## Sus scrofa HIP1 (Huntingtin interacting protein 1)

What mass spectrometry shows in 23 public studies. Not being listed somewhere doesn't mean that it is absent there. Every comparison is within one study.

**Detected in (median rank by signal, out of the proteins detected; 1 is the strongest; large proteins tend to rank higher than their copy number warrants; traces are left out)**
  sperm | no. 300 of 1500 (2 studies, 150 to 440)
  left atrium | no. 640 of 5200 (1 study)
  artery | no. 420 of 2100 (1 study)
  left ventricle | no. 660 of 5000 (1 study)
  right ventricle | no. 680 of 5000 (1 study)
  right atrium | no. 700 of 5200 (1 study)
  sperm | no. 530 of 1700 (1 study)
  glomerulus | no. 660 of 1400 (1 study)
  lung lower lobe | no. 1000 of 3200 (1 study)
  lung upper lobe | no. 1000 of 2900 (1 study)
  endometrium | no. 1300 of 5100 (1 study)
  cerebral cortex | no. 1300 of 4600 (1 study)
  lung | no. 1400 of 4600 (1 study)
  IPEC-J2 cells (Sus scrofa with Salmonella enterica) | no. 1100 of 2100 (1 study)
  caudate nucleus | no. 1700 of 5100 (1 study)
  lung | no. 1500 of 4200 (2 studies, 1000 to 2100)
  airway leukocytes | no. 1200 of 2400 (1 study)
  IPEC-J2 cells | no. 1200 of 2000 (1 study)
  granulosa cells | no. 1700 of 4300 (1 study)
  heart | no. 1400 of 2400 (1 study)
  anterior pituitary cells | no. 2900 of 6400 (1 study)
  cecum | no. 2300 of 3500 (1 study)
  longissimus dorsi muscle | no. 3000 of 5100 (1 study)
  liver | no. 3700 of 5600 (1 study)
  pancreas | no. 4300 of 6500 (2 studies, 4100 to 4400)
  pituitary gland | no. 4300 of 6400 (1 study)
  pancreatic ductal organoids | no. 5300 of 8300 (1 study)

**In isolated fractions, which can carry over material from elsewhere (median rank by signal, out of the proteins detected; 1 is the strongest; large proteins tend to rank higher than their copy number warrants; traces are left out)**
  artery, decellularized extracellular matrix | no. 620 of 2400 (1 study)